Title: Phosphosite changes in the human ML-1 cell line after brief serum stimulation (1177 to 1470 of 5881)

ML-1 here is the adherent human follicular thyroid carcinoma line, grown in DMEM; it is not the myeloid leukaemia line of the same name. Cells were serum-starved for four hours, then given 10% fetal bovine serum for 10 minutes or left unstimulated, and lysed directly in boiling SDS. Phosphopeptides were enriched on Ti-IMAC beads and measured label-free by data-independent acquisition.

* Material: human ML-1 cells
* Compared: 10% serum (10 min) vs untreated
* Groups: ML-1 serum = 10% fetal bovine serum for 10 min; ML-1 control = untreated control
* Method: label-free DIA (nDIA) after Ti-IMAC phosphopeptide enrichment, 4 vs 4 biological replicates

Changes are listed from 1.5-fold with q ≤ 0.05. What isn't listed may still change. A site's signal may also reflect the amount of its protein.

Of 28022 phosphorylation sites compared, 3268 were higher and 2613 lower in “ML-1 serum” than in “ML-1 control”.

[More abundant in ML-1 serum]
gene	residue	protein_id	name	fold_change	consistent_replicates
FSAF1	S73	Q8NDD1	40S small subunit processome assembly factor 1	11×	4/4
GAB2	S543	Q9UQC2	GRB2-associated-binding protein 2	11×	4/4
HPS5	S429	Q9UPZ3	BLOC-2 complex member HPS5	11×	4/4
SHROOM2	S132	Q13796	Protein Shroom2	11×	4/4
WIPI1	Y381	Q5MNZ9	WD repeat domain phosphoinositide-interacting protein 1	11×	4/4
BCLAF1	T473	Q9NYF8	Bcl-2-associated transcription factor 1	11×	4/4
DNMBP	S1268	Q6XZF7	Dynamin-binding protein	11×	4/4
ZNF106	S452	Q9H2Y7	Zinc finger protein 106	11×	4/4
PPP1R13B	S681	Q96KQ4	Apoptosis-stimulating of p53 protein 1	11×	4/4
SLC9A1	T685	P19634	Sodium/hydrogen exchanger 1	11×	4/4
TCF20	S1259	Q9UGU0	Transcription factor 20	11×	4/4
SPECC1L	T865	Q69YQ0	Cytospin-A	11×	4/4
TAB2	S350	Q9NYJ8	TGF-beta-activated kinase 1 and MAP3K7-binding protein 2	11×	4/4
FARP2	S387	O94887	FERM, ARHGEF and pleckstrin domain-containing protein 2	11×	4/4
ARHGAP18	S263	Q8N392	Rho GTPase-activating protein 18	11×	4/4
NELFA	T277	Q9H3P2	Negative elongation factor A	11×	4/4
LRIF1	T389	Q5T3J3	Ligand-dependent nuclear receptor-interacting factor 1	11×	4/4
RPS6KC1	T284	Q96S38	Ribosomal protein S6 kinase delta-1	11×	4/4
LINS1	S591	Q8NG48	Protein Lines homolog 1	11×	4/4
GAB1	Y659	Q13480	GRB2-associated-binding protein 1	11×	4/4
TRIP10	S354	Q15642	Cdc42-interacting protein 4	11×	4/4
NRG1	S444	Q02297	Pro-neuregulin-1, membrane-bound isoform	11×	4/4
CNNM1	T824	Q9NRU3	Metal transporter CNNM1	11×	4/4
ADAM17	S785	P78536	Disintegrin and metalloproteinase domain-containing protein 17	11×	4/4
PHF3	S473	Q92576	PHD finger protein 3	11×	4/4
MIDN	S212	Q504T8	Midnolin	11×	4/4
AMPD2	S43	Q01433	AMP deaminase 2	11×	4/4
HDDC2	S3	Q7Z4H3	5'-deoxynucleotidase HDDC2	11×	4/4
EPS8	T629	Q12929	Epidermal growth factor receptor kinase substrate 8	11×	4/4
ARHGAP20	S1151	Q9P2F6	Rho GTPase-activating protein 20	11×	4/4
WASF1	S489	Q92558	Actin-binding protein WASF1	11×	4/4
ARHGEF11	S232	O15085	Rho guanine nucleotide exchange factor 11	11×	4/4
SEC13	S166	P55735	Protein SEC13 homolog	11×	4/4
ILDR2	S285	Q71H61	Immunoglobulin-like domain-containing receptor 2	11×	4/4
SLC19A1	S583	P41440	Reduced folate transporter	11×	4/4
ARHGEF5	S606	Q12774	Rho guanine nucleotide exchange factor 5	11×	4/4
ZCCHC8	T374	Q6NZY4	Zinc finger CCHC domain-containing protein 8	11×	4/4
SHROOM3	S765	Q8TF72	Protein Shroom3	11×	4/4
CWF19L2	S484	Q2TBE0	CWF19-like protein 2	11×	4/4
CRYBG1	S1133	Q9Y4K1	Beta/gamma crystallin domain-containing protein 1	10×	4/4
TSHZ3	T431	Q63HK5	Teashirt homolog 3	10×	4/4
DACT3	S316	Q96B18	Dapper homolog 3	10×	4/4
PML	S469	P29590	Protein PML	10×	4/4
FLYWCH2	S67	Q96CP2	FLYWCH family member 2	10×	4/4
AGFG1	S162	P52594	Arf-GAP domain and FG repeat-containing protein 1	10×	4/4
PTPN13	T1468	Q12923	Tyrosine-protein phosphatase non-receptor type 13	10×	4/4
PCDHA4	S852	Q9UN74	Protocadherin alpha-4	10×	4/4
RECQL4	S101	O94761	ATP-dependent DNA helicase Q4	10×	4/4
PRKCQ	S685	Q04759	Protein kinase C theta type	10×	4/4
SVIL	S928	O95425	Supervillin	10×	4/4
DGKZ	T71	Q13574	Diacylglycerol kinase zeta	10×	4/4
CBLB	S977	Q13191	E3 ubiquitin-protein ligase CBL-B	10×	4/4
CEP85L	S11	Q5SZL2	Centrosomal protein of 85 kDa-like	10×	4/4
KATNB1	S393	Q9BVA0	Katanin p80 WD40 repeat-containing subunit B1	10×	4/4
BCR	S461	P11274	Breakpoint cluster region protein	10×	4/4
LIMD1	S360	Q9UGP4	LIM domain-containing protein 1	10×	4/4
FRS2	S503	Q8WU20	Fibroblast growth factor receptor substrate 2	10×	4/4
SIPA1L3	S1233	O60292	Signal-induced proliferation-associated 1-like protein 3	10×	4/4
SHROOM1	T103	Q2M3G4	Protein Shroom1	10×	4/4
PPP1R12A	S668	O14974	Protein phosphatase 1 regulatory subunit 12A	10×	4/4
SLC12A7	S997	Q9Y666	Solute carrier family 12 member 7	10×	4/4
PRRC2B	S1322	Q5JSZ5	Protein PRRC2B	10×	4/4
METTL1	S27	Q9UBP6	tRNA (guanine-N(7)-)-methyltransferase	10×	4/4
MBD4	S318	O95243	Methyl-CpG-binding domain protein 4	10×	4/4
SUGP1	T132	Q8IWZ8	SURP and G-patch domain-containing protein 1	10×	4/4
PKN2	S631	Q16513	Serine/threonine-protein kinase N2	10×	4/4
AHDC1	S18	Q5TGY3	Transcription factor Gibbin	10×	4/4
SRGAP3	S1011	O43295	SLIT-ROBO Rho GTPase-activating protein 3	10×	4/4
RSBN1L	S96	Q6PCB5	Lysine-specific demethylase RSBN1L	10×	4/4
CORO7	S879	P57737	Coronin-7	9.9×	4/4
TIPIN	S220	Q9BVW5	TIMELESS-interacting protein	9.9×	4/4
SHROOM3	S419	Q8TF72	Protein Shroom3	9.8×	4/4
NBEA	S2575	Q8NFP9	Neurobeachin	9.8×	4/4
CHD6	T1923	Q8TD26	Chromodomain-helicase-DNA-binding protein 6	9.8×	4/4
RPS6KB1	T444	P23443	Ribosomal protein S6 kinase beta-1	9.8×	4/4
SETD1A	T388	O15047	Histone-lysine N-methyltransferase SETD1A	9.8×	4/4
BZW1	S12	Q7L1Q6	eIF5-mimic protein 2	9.7×	4/4
PNPLA6	S372	Q8IY17	Patatin-like phospholipase domain-containing protein 6	9.7×	4/4
KATNIP	S790	O60303	Katanin-interacting protein	9.7×	4/4
DENND5A	T833	Q6IQ26	DENN domain-containing protein 5A	9.6×	4/4
SRSF10	Y40	O75494	Serine/arginine-rich splicing factor 10	9.6×	4/4
CHEK1	S286	O14757	Serine/threonine-protein kinase Chk1	9.6×	4/4
SPINDOC	S251	Q9BUA3	Spindlin interactor and repressor of chromatin-binding protein	9.6×	4/4
DTNBP1	S11	Q96EV8	Dysbindin	9.5×	4/4
PHC1	S898	P78364	Polyhomeotic-like protein 1	9.5×	4/4
UBAP1	S253	Q9NZ09	Ubiquitin-associated protein 1	9.5×	4/4
SUGP2	S96	Q8IX01	SURP and G-patch domain-containing protein 2	9.5×	4/4
VGF	S199	O15240	Neurosecretory protein VGF	9.5×	4/4
CD44	S718	P16070	CD44 antigen	9.5×	4/4
UBN2	S78	Q6ZU65	Ubinuclein-2	9.4×	4/4
EPB41L4A	S334	Q9HCS5	Band 4.1-like protein 4A	9.4×	4/4
FXR1	T401	P51114	RNA-binding protein FXR1	9.4×	4/4
AFAP1L2	S334	Q8N4X5	Actin filament-associated protein 1-like 2	9.4×	4/4
RHPN2	S599	Q8IUC4	Rhophilin-2	9.4×	4/4
ARHGAP20	S704	Q9P2F6	Rho GTPase-activating protein 20	9.3×	4/4
NUP107	T64	P57740	Nuclear pore complex protein Nup107	9.3×	4/4
UTP25	S10	Q68CQ4	U3 small nucleolar RNA-associated protein 25 homolog	9.3×	4/4
TANC1	S1824	Q9C0D5	Protein TANC1	9.3×	4/4
CDT1	S73	Q9H211	DNA replication factor Cdt1	9.3×	4/4
ZC3H14	S343	Q6PJT7	Zinc finger CCCH domain-containing protein 14	9.3×	4/4
EYA4	T40	O95677	Protein phosphatase EYA4	9.2×	4/4
MYO1C	S29	O00159	Unconventional myosin-Ic	9.2×	4/4
TLK1	S743	Q9UKI8	Serine/threonine-protein kinase tousled-like 1	9.2×	4/4
LIMCH1	S493	Q9UPQ0	LIM and calponin homology domains-containing protein 1	9.2×	4/4
ATP8A1	Y1135	Q9Y2Q0	Phospholipid-transporting ATPase IA	9.2×	4/4
ANLN	S485	Q9NQW6	Anillin	9.2×	4/4
C1orf174	S28	Q8IYL3	UPF0688 protein C1orf174	9.2×	4/4
TACC1	S276	O75410	Transforming acidic coiled-coil-containing protein 1	9.2×	4/4
GPCPD1	S424	Q9NPB8	Glycerophosphocholine phosphodiesterase GPCPD1	9.2×	4/4
ITPKB	S49	P27987	Inositol-trisphosphate 3-kinase B	9.2×	4/4
RTN4	S182	Q9NQC3	Reticulon-4	9.2×	4/4
AHDC1	S1324	Q5TGY3	Transcription factor Gibbin	9.1×	4/4
TYRO3	Y849	Q06418	Tyrosine-protein kinase receptor TYRO3	9.1×	4/4
ZC3HC1	S87	Q86WB0	Zinc finger C3HC-type protein 1	9.1×	4/4
TACC1	T250	O75410	Transforming acidic coiled-coil-containing protein 1	9.1×	4/4
SNX6	S314	Q9UNH7	Sorting nexin-6	9×	4/4
GOLGA8R	S496	I6L899	Golgin subfamily A member 8R	9×	4/4
MAVS	T398	Q7Z434	Mitochondrial antiviral-signaling protein	9×	4/4
MLXIP	T638	Q9HAP2	MLX-interacting protein	9×	4/4
SCAF11	S748	Q99590	Protein SCAF11	9×	4/4
PPP1R13L	T173	Q8WUF5	RelA-associated inhibitor	9×	4/4
EGFR	Y1172	P00533	Epidermal growth factor receptor	9×	4/4
NCOR2	T1750	Q9Y618	Nuclear receptor corepressor 2	9×	4/4
IRS1	S527	P35568	Insulin receptor substrate 1	8.9×	4/4
STIM1	S660	Q13586	Stromal interaction molecule 1	8.9×	4/4
SIPA1	S908	Q96FS4	Signal-induced proliferation-associated protein 1	8.9×	4/4
GPATCH8	T293	Q9UKJ3	G patch domain-containing protein 8	8.9×	4/4
SLC20A2	S324	Q08357	Sodium-dependent phosphate transporter 2	8.9×	4/4
ATXN3	S265	P54252	Ataxin-3	8.9×	4/4
PPP3CA	S492	Q08209	Protein phosphatase 3 catalytic subunit alpha	8.9×	4/4
RASA2	S217	Q15283	Ras GTPase-activating protein 2	8.8×	4/4
PDE3B	S296	Q13370	cGMP-inhibited 3',5'-cyclic phosphodiesterase 3B	8.8×	4/4
HDAC1	S393	Q13547	Histone deacetylase 1	8.8×	4/4
POP1	T944	Q99575	Ribonucleases P/MRP protein subunit POP1	8.8×	4/4
SSH1	S834	Q8WYL5	Protein phosphatase Slingshot homolog 1	8.7×	4/4
MAPK7	T733	Q13164	Mitogen-activated protein kinase 7	8.7×	4/4
PRDM10	T428	Q9NQV6	PR domain zinc finger protein 10	8.7×	4/4
SIPA1	S912	Q96FS4	Signal-induced proliferation-associated protein 1	8.7×	4/4
NHSL2	S1061	Q5HYW2	NHS-like protein 2	8.7×	4/4
MAP3K20	S3	Q9NYL2	Mitogen-activated protein kinase kinase kinase 20	8.7×	4/4
PPP6R2	S877	O75170	Serine/threonine-protein phosphatase 6 regulatory subunit 2	8.6×	4/4
TP53BP2	S736	Q13625	Apoptosis-stimulating of p53 protein 2	8.6×	4/4
DOCK5	T1794	Q9H7D0	Dedicator of cytokinesis protein 5	8.6×	4/4
MED1	S588	Q15648	Mediator of RNA polymerase II transcription subunit 1	8.6×	4/4
MAP4	S295	P27816	Microtubule-associated protein 4	8.6×	4/4
AFF4	S90	Q9UHB7	AF4/FMR2 family member 4	8.6×	4/4
RC3H2	Y742	Q9HBD1	Roquin-2	8.5×	4/4

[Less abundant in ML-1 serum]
symbol	site	protein_id	protein_name	fold_change	consistent_replicates
FAAP100	T678	Q0VG06	Fanconi anemia core complex-associated protein 100	9.3×	4/4
IMMT	S388	Q16891	MICOS complex subunit MIC60	9.3×	4/4
RELCH	S243	Q9P260	RAB11-binding protein RELCH	9.3×	4/4
COG3	S212	Q96JB2	Conserved oligomeric Golgi complex subunit 3	9.3×	4/4
DUSP16	S508	Q9BY84	Dual specificity protein phosphatase 16	9.2×	4/4
GIT2	S415	Q14161	ARF GTPase-activating protein GIT2	9.2×	4/4
ANK3	Y930	Q12955	Ankyrin-3	9.2×	4/4
TNS3	S873	Q68CZ2	Tensin-3	9.2×	4/4
HIC1	S237	Q14526	Hypermethylated in cancer 1 protein	9.1×	4/4
TANC2	S1663	Q9HCD6	Protein TANC2	9.1×	4/4
PDE3A	S1113	Q14432	cGMP-inhibited 3',5'-cyclic phosphodiesterase 3A	9.1×	4/4
EN1	S234	Q05925	Homeobox protein engrailed-1	9.1×	4/4
UBR1	S15	Q8IWV7	E3 ubiquitin-protein ligase UBR1	9.1×	4/4
SHROOM2	S897	Q13796	Protein Shroom2	9.1×	4/4
TCHP	S469	Q9BT92	Trichoplein keratin filament-binding protein	9×	4/4
KMT2D	S2251	O14686	Histone-lysine N-methyltransferase 2D	8.9×	4/4
GPATCH8	S301	Q9UKJ3	G patch domain-containing protein 8	8.9×	4/4
ARHGEF7	Y174	Q14155	Rho guanine nucleotide exchange factor 7	8.9×	4/4
PIEZO1	S1396	Q92508	Piezo-type mechanosensitive ion channel component 1	8.8×	4/4
PIK3R4	S808	Q99570	Phosphoinositide 3-kinase regulatory subunit 4	8.8×	4/4
CEP170B	S988	Q9Y4F5	Centrosomal protein of 170 kDa protein B	8.8×	4/4
WDR13	S113	Q9H1Z4	WD repeat-containing protein 13	8.7×	4/4
TNS1	Y1235	Q9HBL0	Tensin-1	8.7×	4/4
ZFC3H1	S194	O60293	Zinc finger C3H1 domain-containing protein	8.7×	4/4
MIA2	S1125	Q96PC5	Melanoma inhibitory activity protein 2	8.7×	4/4
SEMA6B	T713	Q9H3T3	Semaphorin-6B	8.7×	4/4
TAGLN2	S11	P37802	Transgelin-2	8.7×	4/4
AKAP11	T981	Q9UKA4	A-kinase anchor protein 11	8.7×	4/4
MOCS3	S331	O95396	Adenylyltransferase and sulfurtransferase MOCS3	8.7×	4/4
ARHGEF16	S129	Q5VV41	Rho guanine nucleotide exchange factor 16	8.6×	4/4
MKI67	T2406	P46013	Proliferation marker protein Ki-67	8.6×	4/4
MAP3K3	S340	Q99759	Mitogen-activated protein kinase kinase kinase 3	8.6×	4/4
HIVEP3	S756	Q5T1R4	Transcription factor HIVEP3	8.6×	4/4
PPP2R5C	T385	Q13362	Serine/threonine-protein phosphatase 2A 56 kDa regulatory subunit gamma isoform	8.6×	4/4
CEP170	S589	Q5SW79	Centrosomal protein of 170 kDa	8.6×	4/4
FOSL1	S265	P15407	Fos-related antigen 1	8.5×	4/4
FAM171A1	T514	Q5VUB5	Protein FAM171A1	8.5×	4/4
MYO9A	S1307	B2RTY4	Unconventional myosin-IXa	8.4×	4/4
GPATCH8	S314	Q9UKJ3	G patch domain-containing protein 8	8.4×	4/4
EFL1	S948	Q7Z2Z2	Elongation factor-like GTPase 1	8.3×	4/4
TEX2	S147	Q8IWB9	Testis-expressed protein 2	8.3×	4/4
JRK	S457	O75564	Jerky protein homolog	8.3×	4/4
BCL11A	S205	Q9H165	BCL11 transcription factor A	8.3×	4/4
AHNAK2	S4642	Q8IVF2	Protein AHNAK2	8.3×	4/4
EFR3A	S56	Q14156	Protein EFR3 homolog A	8.3×	4/4
FAHD1	S37	Q6P587	Oxaloacetate tautomerase FAHD1, mitochondrial	8.3×	4/4
ILF3	S382	Q12906	Interleukin enhancer-binding factor 3	8.2×	4/4
PKN1	S356	Q16512	Serine/threonine-protein kinase N1	8.2×	4/4
PLEC	S4618	Q15149	Plectin	8.2×	4/4
PLEC	Y3994	Q15149	Plectin	8.2×	4/4
PRKD3	S31	O94806	Serine/threonine-protein kinase D3	8.2×	4/4
MGRN1	S515	O60291	E3 ubiquitin-protein ligase MGRN1	8.1×	4/4
NES	S487	P48681	Nestin	8.1×	4/4
SEPTIN8	S20	Q92599	Septin-8	8.1×	4/4
KLRG2	S158	A4D1S0	Killer cell lectin-like receptor subfamily G member 2	8.1×	4/4
PHLDB1	Y542	Q86UU1	Pleckstrin homology-like domain family B member 1	8.1×	4/4
ITPRID2	S273	P28290	Protein ITPRID2	8×	4/4
PLEKHG1	S1131	Q9ULL1	Pleckstrin homology domain-containing family G member 1	8×	4/4
CLIP2	S190	Q9UDT6	CAP-Gly domain-containing linker protein 2	8×	4/4
ALDOA	T344	P04075	Fructose-bisphosphate aldolase A	8×	4/4
RIPOR1	S732	Q6ZS17	Rho family-interacting cell polarization regulator 1	8×	4/4
DIP2C	T67	Q9Y2E4	Disco-interacting protein 2 homolog C	8×	4/4
EPS8	S672	Q12929	Epidermal growth factor receptor kinase substrate 8	7.9×	4/4
RPL27	S39	P61353	Large ribosomal subunit protein eL27	7.9×	4/4
PCNX3	S1697	Q9H6A9	Pecanex-like protein 3	7.9×	4/4
KIF14	T66	Q15058	Kinesin-like protein KIF14	7.8×	4/4
CDK5	T231	Q00535	Cyclin-dependent kinase 5	7.8×	4/4
YTHDC2	S1263	Q9H6S0	3'-5' RNA helicase YTHDC2	7.8×	4/4
TBKBP1	S349	A7MCY6	TANK-binding kinase 1-binding protein 1	7.8×	4/4
ILDR2	S410	Q71H61	Immunoglobulin-like domain-containing receptor 2	7.8×	4/4
FANCM	S1276	Q8IYD8	Fanconi anemia group M protein	7.8×	4/4
APC	S2223	P25054	Adenomatous polyposis coli protein	7.8×	4/4
AXL	S612	P30530	Tyrosine-protein kinase receptor UFO	7.8×	4/4
MARF1	S760	Q9Y4F3	Meiosis regulator and mRNA stability factor 1	7.8×	4/4
LARP6	S348	Q9BRS8	La-related protein 6	7.7×	4/4
ZDHHC8	S606	Q9ULC8	Palmitoyltransferase ZDHHC8	7.7×	4/4
RIPOR1	T728	Q6ZS17	Rho family-interacting cell polarization regulator 1	7.7×	4/4
ZNF106	S1025	Q9H2Y7	Zinc finger protein 106	7.7×	4/4
PIP5K1C	S476	O60331	Phosphatidylinositol 4-phosphate 5-kinase type-1 gamma	7.7×	4/4
ARK2N	S67	Q96B23	Protein ARK2N	7.6×	4/4
TNKS1BP1	S762	Q9C0C2	182 kDa tankyrase-1-binding protein	7.6×	4/4
TMEM106B	S13	Q9NUM4	Transmembrane protein 106B	7.6×	4/4
RHOBTB3	S32	O94955	Rho-related BTB domain-containing protein 3	7.6×	4/4
CAMKK2	S129	Q96RR4	Calcium/calmodulin-dependent protein kinase kinase 2	7.5×	4/4
CCDC6	S359	Q16204	Coiled-coil domain-containing protein 6	7.4×	4/4
FARP1	S20	Q9Y4F1	FERM, ARHGEF and pleckstrin domain-containing protein 1	7.4×	4/4
MGA	T649	Q8IWI9	MAX gene-associated protein	7.4×	4/4
PRICKLE2	S642	Q7Z3G6	Prickle-like protein 2	7.4×	4/4
TOPORS	T205	Q9NS56	E3 ubiquitin-protein ligase Topors	7.4×	4/4
ARFGAP3	S437	Q9NP61	ADP-ribosylation factor GTPase-activating protein 3	7.4×	4/4
PHLDB2	S173	Q86SQ0	Pleckstrin homology-like domain family B member 2	7.3×	4/4
SLC20A2	S321	Q08357	Sodium-dependent phosphate transporter 2	7.3×	4/4
LUZP1	S440	Q86V48	Leucine zipper protein 1	7.3×	4/4
ABI1	Y213	Q8IZP0	Abl interactor 1	7.3×	4/4
BAIAP2	S454	Q9UQB8	BAR/IMD domain-containing adapter protein 2	7.3×	4/4
HIBCH	S234	Q6NVY1	3-hydroxyisobutyryl-CoA hydrolase, mitochondrial	7.3×	4/4
MPDZ	T358	O75970	Multiple PDZ domain protein	7.3×	4/4
CEP170B	S986	Q9Y4F5	Centrosomal protein of 170 kDa protein B	7.3×	4/4
RFX1	S979	P22670	MHC class II regulatory factor RFX1	7.3×	4/4
KALRN	S1817	O60229	Kalirin	7.3×	4/4
PRAG1	T217	Q86YV5	Inactive tyrosine-protein kinase PRAG1	7.3×	4/4
ADCY9	T690	O60503	Adenylate cyclase type 9	7.3×	4/4
CFAP36	S85	Q96G28	Cilia- and flagella-associated protein 36	7.2×	4/4
USP6NL	S391	Q92738	USP6 N-terminal-like protein	7.2×	4/4
SAMD1	T444	Q6SPF0	Sterile alpha motif domain-containing protein 1	7.2×	4/4
BCR	S377	P11274	Breakpoint cluster region protein	7.2×	4/4
ZC3H12C	S123	Q9C0D7	Probable ribonuclease ZC3H12C	7.2×	4/4
C1orf198	S35	Q9H425	Uncharacterized protein C1orf198	7.2×	4/4
TTYH2	S512	Q9BSA4	Protein tweety homolog 2	7.2×	4/4
DNAJC25	T356	Q9H1X3	DnaJ homolog subfamily C member 25	7.2×	4/4
TTC28	S2271	Q96AY4	Tetratricopeptide repeat protein 28	7.1×	4/4
CTNND1	T916	O60716	Catenin delta-1	7.1×	4/4
DOCK4	S1700	Q8N1I0	Dedicator of cytokinesis protein 4	7.1×	4/4
PDE3A	Y659	Q14432	cGMP-inhibited 3',5'-cyclic phosphodiesterase 3A	7.1×	4/4
VWA5B1	S700	Q5TIE3	von Willebrand factor A domain-containing protein 5B1	7.1×	4/4
DSN1	S125	Q9H410	Kinetochore-associated protein DSN1 homolog	7.1×	4/4
GEMIN4	S205	P57678	Gem-associated protein 4	7.1×	4/4
MPDZ	T1609	O75970	Multiple PDZ domain protein	7.1×	4/4
SCAMP4	S200	Q969E2	Secretory carrier-associated membrane protein 4	7.1×	4/4
ADCY9	S691	O60503	Adenylate cyclase type 9	7×	4/4
CCDC61	S376	Q9Y6R9	Centrosomal protein CCDC61	7×	4/4
VPS13B	S414	Q7Z7G8	Intermembrane lipid transfer protein VPS13B	7×	4/4
NCOR2	Y2161	Q9Y618	Nuclear receptor corepressor 2	7×	4/4
PHLDB2	S71	Q86SQ0	Pleckstrin homology-like domain family B member 2	7×	4/4
BBX	S481	Q8WY36	HMG box transcription factor BBX	7×	4/4
PHLDB1	T516	Q86UU1	Pleckstrin homology-like domain family B member 1	6.9×	4/4
NFATC3	S98	Q12968	Nuclear factor of activated T-cells, cytoplasmic 3	6.9×	4/4
LEO1	S630	Q8WVC0	RNA polymerase-associated protein LEO1	6.9×	4/4
RPL15	S100	P61313	Large ribosomal subunit protein eL15	6.9×	4/4
SUPT20H	T494	Q8NEM7	Transcription factor SPT20 homolog	6.9×	4/4
TNFAIP2	S68	Q03169	Tumor necrosis factor alpha-induced protein 2	6.9×	4/4
PDLIM1	T291	O00151	PDZ and LIM domain protein 1	6.9×	4/4
ESAM	S336	Q96AP7	Endothelial cell-selective adhesion molecule	6.8×	4/4
PXDC1	S150	Q5TGL8	PX domain-containing protein 1	6.8×	4/4
BRSK1	S586	Q8TDC3	Serine/threonine-protein kinase BRSK1	6.8×	4/4
KIF1B	S1211	O60333	Kinesin-like protein KIF1B	6.8×	4/4
ARHGEF37	S665	A1IGU5	Rho guanine nucleotide exchange factor 37	6.8×	4/4
TRPS1	Y806	Q9UHF7	Zinc finger transcription factor Trps1	6.7×	4/4
NRG1	S435	Q02297	Pro-neuregulin-1, membrane-bound isoform	6.7×	4/4
CABLES1	S73	Q8TDN4	CDK5 and ABL1 enzyme substrate 1	6.7×	4/4
RASAL2	S758	Q9UJF2	Ras GTPase-activating protein nGAP	6.6×	4/4
EIF4B	S312	P23588	Eukaryotic translation initiation factor 4B	6.6×	4/4
CDC42EP1	S350	Q00587	Cdc42 effector protein 1	6.6×	4/4
HSPA4L	S579	O95757	Heat shock 70 kDa protein 4L	6.6×	4/4
SMC1A	S966	Q14683	Structural maintenance of chromosomes protein 1A	6.6×	4/4
PDE4D	S325	Q08499	3',5'-cyclic-AMP phosphodiesterase 4D	6.6×	4/4
FLYWCH1	S503	Q4VC44	FLYWCH-type zinc finger-containing protein 1	6.5×	4/4